## Human liver explants, RIPA-insoluble protein fraction: severe alcohol-related hepatitis versus alcohol-related cirrhosis [1-128 of 256]

Liver tissue came from explants of patients transplanted for severe alcohol-related hepatitis that did not respond to steroids, and from patients transplanted for decompensated alcohol-related cirrhosis without hepatitis. Tissue was homogenized in RIPA buffer, and the pellet left after removing soluble proteins was extracted again to give an insoluble fraction enriched in matrix and aggregated material. Alcohol-related hepatitis is marked by neutrophil infiltration, hepatocyte ballooning with ubiquitinated inclusions (Mallory-Denk bodies), and failing hepatocyte regeneration on a background of fibrosis.

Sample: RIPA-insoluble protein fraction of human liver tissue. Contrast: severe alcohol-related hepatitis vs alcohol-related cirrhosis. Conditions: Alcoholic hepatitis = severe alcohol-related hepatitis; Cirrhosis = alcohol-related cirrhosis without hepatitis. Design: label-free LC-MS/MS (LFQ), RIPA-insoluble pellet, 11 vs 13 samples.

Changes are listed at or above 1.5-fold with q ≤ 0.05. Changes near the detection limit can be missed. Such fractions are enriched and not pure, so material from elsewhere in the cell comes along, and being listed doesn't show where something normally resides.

Of 1705 proteins compared, 118 were higher and 138 lower in “Alcoholic hepatitis” than in “Cirrhosis”.

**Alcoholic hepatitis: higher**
{"Gene": "MPO", "Protein id": "P05164", "Protein": "Myeloperoxidase", "Fold": "32-fold", "Replicates agreeing": "10/11"}
{"Gene": "SQSTM1", "Protein id": "Q13501", "Protein": "Sequestosome-1", "Fold": "21-fold", "Replicates agreeing": "11/11"}
{"Gene": "MLF2", "Protein id": "Q15773", "Protein": "Myeloid leukemia factor 2", "Fold": "13-fold", "Replicates agreeing": "11/11"}
{"Gene": "DNAJB2", "Protein id": "P25686", "Protein": "DnaJ homolog subfamily B member 2", "Fold": "12-fold", "Replicates agreeing": "9/9"}
{"Gene": "UBA52", "Protein id": "P62987", "Protein": "Ubiquitin-ribosomal protein eL40 fusion protein", "Fold": "12-fold", "Replicates agreeing": "11/11"}
{"Gene": "RPS27A/UBB/UBC", "Protein id": "P62979", "Protein": "Ubiquitin-ribosomal protein eS31 fusion protein", "Fold": "9.9-fold", "Replicates agreeing": "11/11"}
{"Gene": "CAPG", "Protein id": "P40121", "Protein": "Macrophage-capping protein", "Fold": "6.5-fold", "Replicates agreeing": "11/11"}
{"Gene": "MSN", "Protein id": "P26038", "Protein": "Moesin", "Fold": "5.7-fold", "Replicates agreeing": "11/11"}
{"Gene": "LTF", "Protein id": "P02788", "Protein": "Lactotransferrin", "Fold": "5.5-fold", "Replicates agreeing": "9/11"}
{"Gene": "DEFA3", "Protein id": "P59666", "Protein": "Neutrophil defensin 3", "Fold": "5.2-fold", "Replicates agreeing": "10/11"}
{"Gene": "DEFA1", "Protein id": "P59665", "Protein": "Neutrophil defensin 1", "Fold": "5.1-fold", "Replicates agreeing": "10/11"}
{"Gene": "MMP9", "Protein id": "P14780", "Protein": "Matrix metalloproteinase-9", "Fold": "4.7-fold", "Replicates agreeing": "11/11"}
{"Gene": "RDX", "Protein id": "P35241", "Protein": "Radixin", "Fold": "4.6-fold", "Replicates agreeing": "11/11"}
{"Gene": "GRN", "Protein id": "P28799", "Protein": "Progranulin", "Fold": "4.5-fold", "Replicates agreeing": "11/11"}
{"Gene": "EIF4H", "Protein id": "Q15056", "Protein": "Eukaryotic translation initiation factor 4H", "Fold": "4.2-fold", "Replicates agreeing": "8/8"}
{"Gene": "SIAE", "Protein id": "Q9HAT2", "Protein": "Sialate O-acetylesterase", "Fold": "3.9-fold", "Replicates agreeing": "10/10"}
{"Gene": "CTSG", "Protein id": "P08311", "Protein": "Cathepsin G", "Fold": "3.7-fold", "Replicates agreeing": "10/11"}
{"Gene": "HKDC1", "Protein id": "Q2TB90", "Protein": "Hexokinase HKDC1", "Fold": "3.6-fold", "Replicates agreeing": "10/11"}
{"Gene": "LYZ", "Protein id": "P61626", "Protein": "Lysozyme C", "Fold": "3.4-fold", "Replicates agreeing": "11/11"}
{"Gene": "AKR1B1", "Protein id": "P15121", "Protein": "Aldo-keto reductase family 1 member B1", "Fold": "3.4-fold", "Replicates agreeing": "10/11"}
{"Gene": "MT1H/MT1HL1", "Protein id": "P80294", "Protein": "Metallothionein-1H", "Fold": "3.3-fold", "Replicates agreeing": "7/8"}
{"Gene": "IFITM1/IFITM2/IFITM3", "Protein id": "P13164", "Protein": "Interferon-induced transmembrane protein 1", "Fold": "3.2-fold", "Replicates agreeing": "11/11"}
{"Gene": "NPC2", "Protein id": "P61916", "Protein": "NPC intracellular cholesterol transporter 2", "Fold": "3.1-fold", "Replicates agreeing": "11/11"}
{"Gene": "RBM25", "Protein id": "P49756", "Protein": "RNA-binding protein 25", "Fold": "3-fold", "Replicates agreeing": "11/11"}
{"Gene": "PRPF40A", "Protein id": "O75400", "Protein": "Pre-mRNA-processing factor 40 homolog A", "Fold": "2.9-fold", "Replicates agreeing": "11/11"}
{"Gene": "RPL5", "Protein id": "P46777", "Protein": "Large ribosomal subunit protein uL18", "Fold": "2.9-fold", "Replicates agreeing": "10/11"}
{"Gene": "POR", "Protein id": "P16435", "Protein": "NADPH--cytochrome P450 reductase", "Fold": "2.9-fold", "Replicates agreeing": "10/11"}
{"Gene": "SLK", "Protein id": "Q9H2G2", "Protein": "STE20-like serine/threonine-protein kinase", "Fold": "2.9-fold", "Replicates agreeing": "10/11"}
{"Gene": "ARRB1", "Protein id": "P49407", "Protein": "Beta-arrestin-1", "Fold": "2.8-fold", "Replicates agreeing": "8/8"}
{"Gene": "TOLLIP", "Protein id": "Q9H0E2", "Protein": "Toll-interacting protein", "Fold": "2.8-fold", "Replicates agreeing": "10/11"}
{"Gene": "RPL13A", "Protein id": "P40429", "Protein": "Large ribosomal subunit protein uL13", "Fold": "2.7-fold", "Replicates agreeing": "10/10"}
{"Gene": "PLSCR1", "Protein id": "O15162", "Protein": "Phospholipid scramblase 1", "Fold": "2.7-fold", "Replicates agreeing": "9/9"}
{"Gene": "BASP1", "Protein id": "P80723", "Protein": "Brain acid soluble protein 1", "Fold": "2.7-fold", "Replicates agreeing": "11/11"}
{"Gene": "MVP", "Protein id": "Q14764", "Protein": "Major vault protein", "Fold": "2.7-fold", "Replicates agreeing": "11/11"}
{"Gene": "GLG1", "Protein id": "Q92896", "Protein": "Golgi apparatus protein 1", "Fold": "2.7-fold", "Replicates agreeing": "8/9"}
{"Gene": "LGALS9/LGALS9C/LGALS9B", "Protein id": "O00182", "Protein": "Galectin-9", "Fold": "2.6-fold", "Replicates agreeing": "8/8"}
{"Gene": "RPL35A", "Protein id": "P18077", "Protein": "Large ribosomal subunit protein eL33", "Fold": "2.6-fold", "Replicates agreeing": "10/11"}
{"Gene": "PSMB5", "Protein id": "P28074", "Protein": "Proteasome subunit beta type-5", "Fold": "2.6-fold", "Replicates agreeing": "4/4"}
{"Gene": "MT2A", "Protein id": "P02795", "Protein": "Metallothionein-2", "Fold": "2.6-fold", "Replicates agreeing": "8/11"}
{"Gene": "MARCKS", "Protein id": "P29966", "Protein": "Myristoylated alanine-rich C-kinase substrate", "Fold": "2.6-fold", "Replicates agreeing": "8/9"}
{"Gene": "ABCB4", "Protein id": "P21439", "Protein": "Phosphatidylcholine translocator ABCB4", "Fold": "2.5-fold", "Replicates agreeing": "10/10"}
{"Gene": "APOL2", "Protein id": "Q9BQE5", "Protein": "Apolipoprotein L2", "Fold": "2.5-fold", "Replicates agreeing": "7/8"}
{"Gene": "PELO", "Protein id": "Q9BRX2", "Protein": "Protein pelota homolog", "Fold": "2.4-fold", "Replicates agreeing": "8/9"}
{"Gene": "AKR1B10", "Protein id": "O60218", "Protein": "Aldo-keto reductase family 1 member B10", "Fold": "2.4-fold", "Replicates agreeing": "11/11"}
{"Gene": "RPL4", "Protein id": "P36578", "Protein": "Large ribosomal subunit protein uL4", "Fold": "2.4-fold", "Replicates agreeing": "10/11"}
{"Gene": "THBS1", "Protein id": "P07996", "Protein": "Thrombospondin-1", "Fold": "2.3-fold", "Replicates agreeing": "11/11"}
{"Gene": "MRPL24", "Protein id": "Q96A35", "Protein": "Large ribosomal subunit protein uL24m", "Fold": "2.3-fold", "Replicates agreeing": "8/9"}
{"Gene": "SERPINA3", "Protein id": "P01011", "Protein": "Alpha-1-antichymotrypsin", "Fold": "2.3-fold", "Replicates agreeing": "9/10"}
{"Gene": "S100A11", "Protein id": "P31949", "Protein": "Protein S100-A11", "Fold": "2.3-fold", "Replicates agreeing": "11/11"}
{"Gene": "DNAJB6", "Protein id": "O75190", "Protein": "DnaJ homolog subfamily B member 6", "Fold": "2.3-fold", "Replicates agreeing": "8/8"}
{"Gene": "CTSD", "Protein id": "P07339", "Protein": "Cathepsin D", "Fold": "2.3-fold", "Replicates agreeing": "11/11"}
{"Gene": "UBA1", "Protein id": "P22314", "Protein": "Ubiquitin-like modifier-activating enzyme 1", "Fold": "2.3-fold", "Replicates agreeing": "11/11"}
{"Gene": "CD163", "Protein id": "Q86VB7", "Protein": "Scavenger receptor cysteine-rich type 1 protein M130", "Fold": "2.3-fold", "Replicates agreeing": "10/11"}
{"Gene": "RPL28", "Protein id": "P46779", "Protein": "Large ribosomal subunit protein eL28", "Fold": "2.2-fold", "Replicates agreeing": "10/11"}
{"Gene": "TES", "Protein id": "Q9UGI8", "Protein": "Testin", "Fold": "2.2-fold", "Replicates agreeing": "9/9"}
{"Gene": "ABCB1", "Protein id": "P08183", "Protein": "ATP-dependent translocase ABCB1", "Fold": "2.2-fold", "Replicates agreeing": "11/11"}
{"Gene": "PTPN6", "Protein id": "P29350", "Protein": "Tyrosine-protein phosphatase non-receptor type 6", "Fold": "2.2-fold", "Replicates agreeing": "11/11"}
{"Gene": "S100A8", "Protein id": "P05109", "Protein": "Protein S100-A8", "Fold": "2.2-fold", "Replicates agreeing": "11/11"}
{"Gene": "TXNRD2", "Protein id": "Q9NNW7", "Protein": "Thioredoxin reductase 2, mitochondrial", "Fold": "2.1-fold", "Replicates agreeing": "9/10"}
{"Gene": "RPL3", "Protein id": "P39023", "Protein": "Large ribosomal subunit protein uL3", "Fold": "2.1-fold", "Replicates agreeing": "11/11"}
{"Gene": "TPP1", "Protein id": "O14773", "Protein": "Tripeptidyl-peptidase 1", "Fold": "2.1-fold", "Replicates agreeing": "10/11"}
{"Gene": "SOD2", "Protein id": "P04179", "Protein": "Superoxide dismutase [Mn], mitochondrial", "Fold": "2.1-fold", "Replicates agreeing": "10/10"}
{"Gene": "CGN", "Protein id": "Q9P2M7", "Protein": "Cingulin", "Fold": "2.1-fold", "Replicates agreeing": "10/11"}
{"Gene": "EZR", "Protein id": "P15311", "Protein": "Ezrin", "Fold": "2.1-fold", "Replicates agreeing": "11/11"}

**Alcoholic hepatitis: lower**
{"Gene": "MFAP4", "Protein id": "P55083", "Name": "Microfibril-associated glycoprotein 4", "Fold": "11-fold", "Replicates agreeing": "3/3"}
{"Gene": "EPHX1", "Protein id": "P07099", "Name": "Epoxide hydrolase 1", "Fold": "8.4-fold", "Replicates agreeing": "10/10"}
{"Gene": "HSD17B6", "Protein id": "O14756", "Name": "17-beta-hydroxysteroid dehydrogenase type 6", "Fold": "8-fold", "Replicates agreeing": "5/5"}
{"Gene": "GSTA1", "Protein id": "P08263", "Name": "Glutathione S-transferase A1", "Fold": "6.8-fold", "Replicates agreeing": "11/11"}
{"Gene": "KHK", "Protein id": "P50053", "Name": "Ketohexokinase", "Fold": "5.9-fold", "Replicates agreeing": "11/11"}
{"Gene": "SLC2A2", "Protein id": "P11168", "Name": "Solute carrier family 2, facilitated glucose transporter member 2", "Fold": "5.8-fold", "Replicates agreeing": "5/5"}
{"Gene": "GSTA2", "Protein id": "P09210", "Name": "Glutathione S-transferase A2", "Fold": "5.6-fold", "Replicates agreeing": "11/11"}
{"Gene": "RDH16", "Protein id": "O75452", "Name": "Retinol dehydrogenase 16", "Fold": "5.1-fold", "Replicates agreeing": "8/8"}
{"Gene": "UGT2B7", "Protein id": "P16662", "Name": "UDP-glucuronosyltransferase 2B7", "Fold": "5.1-fold", "Replicates agreeing": "5/5"}
{"Gene": "ACOX2", "Protein id": "Q99424", "Name": "Peroxisomal acyl-coenzyme A oxidase 2", "Fold": "4.8-fold", "Replicates agreeing": "11/11"}
{"Gene": "PHGDH", "Protein id": "O43175", "Name": "D-3-phosphoglycerate dehydrogenase", "Fold": "4.5-fold", "Replicates agreeing": "9/10"}
{"Gene": "PON1", "Protein id": "P27169", "Name": "Serum paraoxonase/arylesterase 1", "Fold": "4.3-fold", "Replicates agreeing": "9/9"}
{"Gene": "FABP1", "Protein id": "P07148", "Name": "Fatty acid-binding protein, liver", "Fold": "4.1-fold", "Replicates agreeing": "10/11"}
{"Gene": "NEFM", "Protein id": "P07197", "Name": "Neurofilament medium polypeptide", "Fold": "4.1-fold", "Replicates agreeing": "3/3"}
{"Gene": "UGT2B10/UGT2B11", "Protein id": "P36537", "Name": "UDP-glucuronosyltransferase 2B10", "Fold": "3.9-fold", "Replicates agreeing": "6/6"}
{"Gene": "VIL1", "Protein id": "P09327", "Name": "Villin-1", "Fold": "3.8-fold", "Replicates agreeing": "11/11"}
{"Gene": "ADH4", "Protein id": "P08319", "Name": "All-trans-retinol dehydrogenase [NAD(+)] ADH4", "Fold": "3.6-fold", "Replicates agreeing": "11/11"}
{"Gene": "HMGCS2", "Protein id": "P54868", "Name": "Hydroxymethylglutaryl-CoA synthase, mitochondrial", "Fold": "3.5-fold", "Replicates agreeing": "10/11"}
{"Gene": "TKFC", "Protein id": "Q3LXA3", "Name": "Triokinase/FMN cyclase", "Fold": "3.4-fold", "Replicates agreeing": "8/9"}
{"Gene": "FMO5", "Protein id": "P49326", "Name": "Flavin-containing monooxygenase 5", "Fold": "3.3-fold", "Replicates agreeing": "10/11"}
{"Gene": "CYP2C9", "Protein id": "P11712", "Name": "Cytochrome P450 2C9", "Fold": "3.3-fold", "Replicates agreeing": "6/6"}
{"Gene": "APCS", "Protein id": "P02743", "Name": "Serum amyloid P-component", "Fold": "3.2-fold", "Replicates agreeing": "10/11"}
{"Gene": "GLYAT", "Protein id": "Q6IB77", "Name": "Glycine N-acyltransferase", "Fold": "3.2-fold", "Replicates agreeing": "8/9"}
{"Gene": "CYP2C8", "Protein id": "P10632", "Name": "Cytochrome P450 2C8", "Fold": "3.2-fold", "Replicates agreeing": "4/4"}
{"Gene": "SORD", "Protein id": "Q00796", "Name": "Sorbitol dehydrogenase", "Fold": "3.1-fold", "Replicates agreeing": "11/11"}
{"Gene": "DHRS4/DHRS4L2", "Protein id": "Q9BTZ2", "Name": "Dehydrogenase/reductase SDR family member 4", "Fold": "3.1-fold", "Replicates agreeing": "11/11"}
{"Gene": "PDIA5", "Protein id": "Q14554", "Name": "Protein disulfide-isomerase A5", "Fold": "3.1-fold", "Replicates agreeing": "10/11"}
{"Gene": "ABCD3", "Protein id": "P28288", "Name": "ATP-binding cassette sub-family D member 3", "Fold": "2.9-fold", "Replicates agreeing": "11/11"}
{"Gene": "TF", "Protein id": "P02787", "Name": "Serotransferrin", "Fold": "2.9-fold", "Replicates agreeing": "11/11"}
{"Gene": "SPTBN2", "Protein id": "O15020", "Name": "Spectrin beta chain, non-erythrocytic 2", "Fold": "2.9-fold", "Replicates agreeing": "11/11"}
{"Gene": "ALDH8A1", "Protein id": "Q9H2A2", "Name": "2-aminomuconic semialdehyde dehydrogenase", "Fold": "2.8-fold", "Replicates agreeing": "11/11"}
{"Gene": "BDH1", "Protein id": "Q02338", "Name": "D-beta-hydroxybutyrate dehydrogenase, mitochondrial", "Fold": "2.8-fold", "Replicates agreeing": "10/11"}
{"Gene": "AGL", "Protein id": "P35573", "Name": "Glycogen debranching enzyme", "Fold": "2.8-fold", "Replicates agreeing": "11/11"}
{"Gene": "GRHPR", "Protein id": "Q9UBQ7", "Name": "Glyoxylate reductase/hydroxypyruvate reductase", "Fold": "2.8-fold", "Replicates agreeing": "11/11"}
{"Gene": "GALK1", "Protein id": "P51570", "Name": "Galactokinase", "Fold": "2.8-fold", "Replicates agreeing": "11/11"}
{"Gene": "HBB", "Protein id": "P68871", "Name": "Hemoglobin subunit beta", "Fold": "2.7-fold", "Replicates agreeing": "9/11"}
{"Gene": "ASS1", "Protein id": "P00966", "Name": "Argininosuccinate synthase", "Fold": "2.7-fold", "Replicates agreeing": "11/11"}
{"Gene": "CYP4F2", "Protein id": "P78329", "Name": "Cytochrome P450 4F2", "Fold": "2.7-fold", "Replicates agreeing": "9/9"}
{"Gene": "HRG", "Protein id": "P04196", "Name": "Histidine-rich glycoprotein", "Fold": "2.7-fold", "Replicates agreeing": "10/10"}
{"Gene": "GLYCTK", "Protein id": "Q8IVS8", "Name": "Glycerate kinase", "Fold": "2.7-fold", "Replicates agreeing": "11/11"}
{"Gene": "ARF1/ARF3", "Protein id": "P84077", "Name": "ADP-ribosylation factor 1", "Fold": "2.7-fold", "Replicates agreeing": "11/11"}
{"Gene": "SULT1A1", "Protein id": "P50225", "Name": "Sulfotransferase 1A1", "Fold": "2.7-fold", "Replicates agreeing": "11/11"}
{"Gene": "CES2", "Protein id": "O00748", "Name": "Cocaine esterase", "Fold": "2.6-fold", "Replicates agreeing": "9/10"}
{"Gene": "ADH6", "Protein id": "P28332", "Name": "Alcohol dehydrogenase 6", "Fold": "2.6-fold", "Replicates agreeing": "11/11"}
{"Gene": "TMT1A", "Protein id": "Q9H8H3", "Name": "Thiol S-methyltransferase TMT1A", "Fold": "2.6-fold", "Replicates agreeing": "11/11"}
{"Gene": "PPIB", "Protein id": "P23284", "Name": "Peptidyl-prolyl cis-trans isomerase B", "Fold": "2.6-fold", "Replicates agreeing": "10/11"}
{"Gene": "SEC22B", "Protein id": "O75396", "Name": "Vesicle-trafficking protein SEC22b", "Fold": "2.6-fold", "Replicates agreeing": "10/11"}
{"Gene": "NES", "Protein id": "P48681", "Name": "Nestin", "Fold": "2.6-fold", "Replicates agreeing": "8/8"}
{"Gene": "HINT1", "Protein id": "P49773", "Name": "Adenosine 5'-monophosphoramidase HINT1", "Fold": "2.6-fold", "Replicates agreeing": "9/10"}
{"Gene": "DPYS", "Protein id": "Q14117", "Name": "Dihydropyrimidinase", "Fold": "2.6-fold", "Replicates agreeing": "11/11"}
{"Gene": "SLC25A18", "Protein id": "Q9H1K4", "Name": "Mitochondrial glutamate carrier 2", "Fold": "2.6-fold", "Replicates agreeing": "5/5"}
{"Gene": "PRDX5", "Protein id": "P30044", "Name": "Peroxiredoxin-5, mitochondrial", "Fold": "2.6-fold", "Replicates agreeing": "10/10"}
{"Gene": "SUCLG2", "Protein id": "Q96I99", "Name": "Succinate--CoA ligase [GDP-forming] subunit beta, mitochondrial", "Fold": "2.5-fold", "Replicates agreeing": "11/11"}
{"Gene": "UGT2B17", "Protein id": "O75795", "Name": "UDP-glucuronosyltransferase 2B17", "Fold": "2.5-fold", "Replicates agreeing": "10/11"}
{"Gene": "AK4", "Protein id": "P27144", "Name": "Adenylate kinase 4, mitochondrial", "Fold": "2.5-fold", "Replicates agreeing": "9/10"}
{"Gene": "CYP2A6/CYP2A7/CYP2A13", "Protein id": "P11509", "Name": "Cytochrome P450 2A6", "Fold": "2.5-fold", "Replicates agreeing": "9/9"}
{"Gene": "PSMD10", "Protein id": "O75832", "Name": "26S proteasome non-ATPase regulatory subunit 10", "Fold": "2.5-fold", "Replicates agreeing": "2/2"}
{"Gene": "VIM", "Protein id": "P08670", "Name": "Vimentin", "Fold": "2.5-fold", "Replicates agreeing": "11/11"}
{"Gene": "EPPK1", "Protein id": "P58107", "Name": "Epiplakin", "Fold": "2.5-fold", "Replicates agreeing": "9/9"}
{"Gene": "ACADSB", "Protein id": "P45954", "Name": "Short/branched chain specific acyl-CoA dehydrogenase, mitochondrial", "Fold": "2.5-fold", "Replicates agreeing": "11/11"}
{"Gene": "ACAT2", "Protein id": "Q9BWD1", "Name": "Acetyl-CoA acetyltransferase, cytosolic", "Fold": "2.5-fold", "Replicates agreeing": "7/7"}
{"Gene": "HBD", "Protein id": "P02042", "Name": "Hemoglobin subunit delta", "Fold": "2.4-fold", "Replicates agreeing": "9/11"}
{"Gene": "CCT6A", "Protein id": "P40227", "Name": "T-complex protein 1 subunit zeta", "Fold": "2.4-fold", "Replicates agreeing": "11/11"}
{"Gene": "ADH1A", "Protein id": "P07327", "Name": "Alcohol dehydrogenase 1A", "Fold": "2.4-fold", "Replicates agreeing": "11/11"}

Neutrophil granule proteins (myeloperoxidase, neutrophil defensins 1 and 3, lactotransferrin, cathepsin G, MMP9, lysozyme) rank among the largest increases, matching the neutrophil infiltration typical of alcohol-related hepatitis. Sequestosome-1 (p62) and ubiquitin fusion proteins also rise, in keeping with the p62- and ubiquitin-rich Mallory-Denk inclusions of ballooned hepatocytes. Hepatocyte metabolic proteins are lower, including glutathione S-transferases A1 and A2, UDP-glucuronosyltransferases, CYP2C8 and CYP2C9, ADH4 and FABP1. This may partly reflect a smaller share of functional hepatocytes in the tissue.